**Phldb1, Pleckstrin homology-like domain family B member 1 in Mus musculus (entries 1 to 150 of 300)**

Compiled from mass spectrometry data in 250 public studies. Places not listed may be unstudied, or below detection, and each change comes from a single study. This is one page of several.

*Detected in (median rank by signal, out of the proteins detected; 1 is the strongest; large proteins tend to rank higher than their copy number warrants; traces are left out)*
* B16-F10 cells | #360 of 7400 (1 study)
* primary neurons | #550 of 9200 (1 study)
* 3T3-L1 adipocytes | #420 of 3000 (1 study)
* ML-1 cells | #800 of 7000 (1 study)
* MH22a cells | #820 of 6300 (1 study)
* fibroblasts | #940 of 7900 (1 study)
* cortical astrocytes | #880 of 6500 (1 study)
* CLU177 cells | #700 of 4100 (1 study)
* nucleus pulposus | #740 of 4300 (1 study)
* E0771 cells | #900 of 6000 (1 study)
* podocytes | #1100 of 7400 (1 study)
* glomeruli | #1500 of 9700 (1 study)
* skin fibroblasts | #1300 of 5400 (1 study)
* spinal cord neural stem cells | #1400 of 5400 (1 study)
* tenocytes | #1500 of 6200 (1 study)
* heart left ventricle | #1300 of 5000 (3 studies, 1000 to 1700)
* intestinal organoids | #1300 of 4600 (1 study)
* sciatic nerve | #1600 of 6400 (5 studies, 1200 to 2700)
* embryo head | #1800 of 7400 (1 study)
* spinal cord stem cell cultures | #1600 of 4900 (1 study)
* NIH-3T3 cells | #1700 of 5700 (5 studies, 1200 to 2800)
* diaphragm | #1800 of 6100 (1 study)
* visceral adipose tissue | #1900 of 6300 (2 studies, 1100 to 2600)
* lung fibroblasts | #2000 of 7100 (1 study)
* muscle stem cells | #1800 of 5900 (2 studies, 1200 to 2400)
* thalamus | #2300 of 8800 (1 study)
* liver sinusoidal endothelial cells | #2000 of 6500 (1 study)
* intestinal crypts | #1600 of 3800 (2 studies, 1200 to 2000)
* subcutaneous adipose tissue | #2100 of 6200 (2 studies, 1700 to 2500)
* spermatogonia | #2300 of 7300 (1 study)
* NSC-34 cells | #2100 of 6300 (1 study)
* frontal cortex | #2000 of 5400 (2 studies, 450 to 3500)
* gonadal adipose tissue | #2200 of 6400 (1 study)
* cortical GFP-negative cells | #1800 of 4700 (1 study)
* glomerulus | #2200 of 6300 (3 studies, 2000 to 3500)
* embryonic fibroblasts | #2200 of 6400 (19 studies, middle half 1900 to 2700)
* left atrium | #2100 of 5300 (2 studies, 1700 to 2500)
* NCU10K cells | #1700 of 3600 (1 study)
* right atrium | #2200 of 5500 (2 studies, 1900 to 2500)
* dorsal root ganglion | #2600 of 7900 (3 studies, 1500 to 3400)
* posterior presomitic mesoderm | #2600 of 7400 (1 study)
* astrocytes | #2500 of 6800 (2 studies, 1800 to 3200)
* forebrain | #2600 of 7600 (1 study)
* C2C12 cells | #2400 of 6100 (2 studies, 2100 to 2600)
* TtT/GF cells | #1400 of 2000 (1 study)
* Pfa1 embryonic fibroblasts | #1600 of 2800 (1 study)
* olfactory bulb | #2300 of 5200 (2 studies, 1600 to 2900)
* colon epithelial cells | #2600 of 6800 (3 studies, 2300 to 2700)
* subcutaneous white adipose tissue | #2700 of 7100 (2 studies, 2100 to 3300)
* striatum | #2900 of 7800 (3 studies, 2400 to 4400)
* pericytes | #2300 of 5000 (1 study)
* heart | #2100 of 4200 (17 studies, middle half 1600 to 2600)
* aorta | #2200 of 4400 (3 studies, 2100 to 2300)
* Pfa1 cells | #2100 of 4100 (1 study)
* tendon | #2000 of 3600 (1 study)
* anterior presomitic mesoderm | #2900 of 7500 (1 study)
* corpus callosum | #2200 of 4500 (1 study)
* inhibitory forebrain neurons | #2100 of 3800 (1 study)
* B16 cells | #2500 of 5600 (1 study)
* left ventricle | #2400 of 4800 (5 studies, 1300 to 2500)
* MEF cells | #2400 of 5100 (1 study)
* epididymal white adipose tissue | #2500 of 5500 (4 studies, 1400 to 3300)
* granulosa cells | #1900 of 3200 (1 study)
* right ventricle | #2400 of 4900 (3 studies, 1400 to 2400)
* ovary | #2900 of 6900 (2 studies, 1600 to 4100)
* lung | #2700 of 6000 (16 studies, middle half 1800 to 3100)
* kidney glomerulus | #3300 of 8800 (1 study)
* cardiomyocytes | #2700 of 5800 (2 studies, 1600 to 3800)
* neural stem cells | #2800 of 6200 (2 studies, 2200 to 3300)
* somites | #3100 of 7500 (1 study)
* calvarial osteoblasts | #2500 of 4800 (1 study)
* muscle-tendon junction | #2200 of 3400 (1 study)
* Ba/F3 cells | #2800 of 5700 (1 study)
* C2C12 myotubes | #2800 of 5400 (2 studies, 1500 to 4000)
* glomerular endothelial cells | #2400 of 4000 (1 study)
* liver endothelial cells | #2400 of 4100 (1 study)
* adipose tissue | #3000 of 6500 (1 study)
* skeletal muscle | #2300 of 3800 (5 studies, 1800 to 5200)
* kidney medullary cells | #2500 of 4200 (1 study)
* neuroblastoma tumor | #3500 of 8200 (2 studies, 2700 to 4200)
* colon (Mus musculus with Citrobacter rodentium) | #2600 of 4700 (1 study)
* hippocampus | #3200 of 6900 (6 studies, 1800 to 4700)
* stomach | #3400 of 7700 (3 studies, 2400 to 4800)
* N9 microglia | #3100 of 6300 (1 study)
* induced regulatory T cells | #2400 of 3800 (1 study)
* kidney | #3300 of 7000 (4 studies, 1400 to 4800)
* head | #3000 of 5800 (1 study)
* large intestine | #3300 of 7300 (1 study)
* mIMCD-3 cells | #2800 of 5100 (2 studies, 2400 to 3100)
* thoracic aorta | #3500 of 7900 (1 study)
* pancreas | #3600 of 7900 (1 study)
* brain endothelial cells | #3000 of 5500 (3 studies, 2900 to 3600)
* hippocampal neurons | #3400 of 7300 (2 studies, 2000 to 4900)
* cerebral cortex | #3300 of 6600 (3 studies, 2500 to 3400)
* circle of Willis | #2600 of 4000 (1 study)
* brain | #3500 of 6900 (17 studies, middle half 2400 to 3700)
* cortical neurons | #3100 of 5400 (5 studies, 2600 to 3800)
* cortical neurons (Mus musculus with West Nile virus) | #3000 of 4800 (1 study)
* lung adenocarcinoma cells | #3200 of 5500 (1 study)
* hepatoma cells | #4000 of 8600 (1 study)
* cerebellum | #3500 of 6700 (4 studies, 2800 to 3900)
* intestine | #3800 of 7800 (2 studies, 3100 to 4600)
* embryo | #3300 of 5700 (1 study)
* colon | #3800 of 7500 (5 studies, 1800 to 5400)
* brown adipose tissue | #3400 of 6000 (4 studies, 2000 to 4200)
* lung tumor | #3100 of 5000 (2 studies, 3000 to 3200)
* gonadal white adipocytes | #3800 of 7600 (1 study)
* intestinal epithelial cells | #3800 of 7300 (1 study)
* retina | #3800 of 7300 (1 study)
* proximal colon | #3500 of 5900 (1 study)
* LLC cells | #3300 of 5500 (1 study)
* primary myoblasts | #3500 of 6000 (1 study)
* distal colon | #3500 of 6000 (1 study)
* iKras PDAC cells | #3200 of 5100 (1 study)
* Neuro-2a cells | #3900 of 7200 (2 studies, 3600 to 4300)
* cancer-associated fibroblasts | #3400 of 5500 (1 study)
* embryonic cerebral cortex | #3700 of 6200 (2 studies, 3000 to 4400)
* mammary xenograft tumor (Homo sapiens with Mus musculus) | #4400 of 8100 (1 study)
* prefrontal cortex | #3800 of 6200 (1 study)
* soleus muscle | #3400 of 5000 (3 studies, 3000 to 3400)
* kidney tubules | #4000 of 6600 (1 study)
* neocortex | #3500 of 5100 (1 study)
* hypothalamus | #4000 of 6600 (2 studies, 3100 to 4900)
* spleen | #4000 of 6600 (3 studies, 3700 to 4100)
* small intestine | #3600 of 5200 (1 study)
* liver | #4500 of 7900 (4 studies, 3600 to 5300)
* mast cells | #4100 of 6600 (1 study)
* Hepa 1-6 cells | #4500 of 7800 (1 study)
* ileum | #4100 of 6100 (1 study)
* colon epithelium (Mus musculus with Citrobacter rodentium) | #4300 of 6300 (1 study)
* pancreatic cancer cells | #5000 of 7100 (1 study)

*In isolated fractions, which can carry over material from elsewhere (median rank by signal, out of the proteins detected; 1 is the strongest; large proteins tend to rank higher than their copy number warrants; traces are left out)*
* tail tendon, soluble fraction | #49 of 2600 (1 study)
* heart left ventricle, soluble fraction | #600 of 5500 (1 study)
* brain, myelin | #290 of 1000 (1 study)
* brain and spinal cord, myelin | #620 of 4400 (1 study)
* heart, decellularized extracellular matrix | #660 of 2600 (1 study)
* spinal cord, insoluble fraction | #860 of 3800 (1 study)
* heart, membranes | #1300 of 4900 (1 study)
* C2C12 cells, cytoplasm | #1600 of 6900 (1 study)
* cerebral cortex, synaptoneurosomes | #2200 of 8600 (1 study)

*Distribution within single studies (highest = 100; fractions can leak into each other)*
* brain 100, kidney 84, liver 55
* gonadal adipose tissue 100, subcutaneous white adipose tissue 98, heart 75, lung 69, down to liver 22
* sciatic nerve 100, dorsal root ganglion 58, dorsal spinal cord 33, paw skin 28
* fractions of 4T1 cells: small extracellular vesicles 100, blebbisomes 42, motile vesicles 29, large extracellular vesicles 27, down to 2800 g pellet 16

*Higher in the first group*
* myelin purified from brains of mice; Fa2h knockout vs wild type, at 13 months of age: 1.4x (n=3)
* mouse EPP2 pancreatic cancer cells with doxycycline-induced Cas9; Ctu1 knockout vs control, both with 50 nM rapamycin: 1.6x (n=5)
* mouse EPP2 pancreatic cancer cells with doxycycline-induced Cas9; 50 nM rapamycin (40 h) vs DMSO in Ctu1 knockout cells: 1.6x (n=5)
* mouse EPP2 pancreatic cancer cells with doxycycline-induced Cas9; 50 nM rapamycin (40 h) vs DMSO in Elp3 knockout cells: 1.6x (n=5)
* mouse kidney medullary (KM) cells; ethanol vs untreated, in Bbs4 knockout cells: 2.2x (n=3)
* livers of adult female mice after 24 h fasting; hepatocyte Tsc1 knockout with RagA GTP vs wild type: 1.3x (n=4)